## Proteins co-purifying with FLAG-tagged MTFP1 from mouse hearts

MTFP1 (mitochondrial fission process 1, also called MTP18) is a protein of the inner mitochondrial membrane. Losing it from heart muscle cells leads to dilated cardiomyopathy in mice and makes mitochondria more prone to opening the permeability transition pore. Despite its name, this study found MTFP1 dispensable for mitochondrial division, and its loss increased rather than reduced sensitivity to cell death, contrary to earlier cell-culture studies. To find its partners, transgenic mice expressing FLAG-tagged MTFP1 in cardiomyocytes (switched on by Cre recombinase driven by the cardiac myosin heavy chain promoter) were used. Anti-FLAG immunoprecipitates from their hearts were compared with the same pull-down from wild-type hearts, which lack the tag and so show proteins that stick non-specifically.

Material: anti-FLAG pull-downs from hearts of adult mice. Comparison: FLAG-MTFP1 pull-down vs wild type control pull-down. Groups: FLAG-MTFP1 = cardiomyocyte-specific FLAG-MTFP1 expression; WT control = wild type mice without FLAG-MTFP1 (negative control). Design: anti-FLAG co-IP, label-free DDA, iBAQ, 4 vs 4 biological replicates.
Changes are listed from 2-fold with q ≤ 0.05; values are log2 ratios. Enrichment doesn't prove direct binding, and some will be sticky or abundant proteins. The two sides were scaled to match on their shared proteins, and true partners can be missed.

Of 330 proteins tested, 30 were enriched.

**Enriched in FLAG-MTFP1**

| gene | log2 ratio | same direction in |
| --- | --- | --- |
| Mtfp1 | +8.6 | 4/4 |
| Msn/Rdx | +3.0 | 4/4 |
| Slc25a3 | +2.7 | 4/4 |
| Mthfd1l | +2.6 | 4/4 |
| Ehd2 | +2.4 | 4/4 |
| Fmo4 | +2.1 | 4/4 |
| Mgst3 | +2.0 | 4/4 |
| Cisd3 | +1.7 | 4/4 |
| Cox6b1 | +1.6 | 4/4 |
| Eif2s1 | +1.5 | 4/4 |
| Hnrnpa1 | +1.2 | 4/4 |
| Ablim1 | +1.2 | 4/4 |
| Cmc2 | +1.2 | 4/4 |
| Nfs1 | +1.2 | 4/4 |
| Vcp | +1.2 | 4/4 |
| Atp5mk | +1.1 | 4/4 |
| Rbmx | +1.0 | 4/4 |

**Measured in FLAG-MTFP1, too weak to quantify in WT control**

| gene | replicates detected |
| --- | --- |
| Prodh2 | 4/4 |
| Cox7a1 | 4/4 |
| Tmod3 | 4/4 |
| Ndufs6 | 4/4 |
| Dhrs4 | 4/4 |
| Ndufb4 | 4/4 |
| Matr3 | 4/4 |
| Mtnd5 | 4/4 |
| Vdac3 | 4/4 |
| Hnrnpl | 4/4 |
| Drg1 | 4/4 |
| TCAIM | 4/4 |
| Eif2s3x/Eif2s3y | 4/4 |

Besides the bait itself, the mitochondrial phosphate carrier SLC25A3 is among the most enriched proteins; it has been proposed as a component or regulator of the permeability transition pore. Inner-membrane respiratory chain subunits (Cox6b1, Cox7a1, Ndufs6, Ndufb4, Mtnd5), the ATP synthase subunit Atp5mk and VDAC3 are also enriched. Several non-mitochondrial proteins, such as moesin, hnRNP A1 and matrin-3, are enriched too. Co-purification from an overexpressed bait does not show direct binding.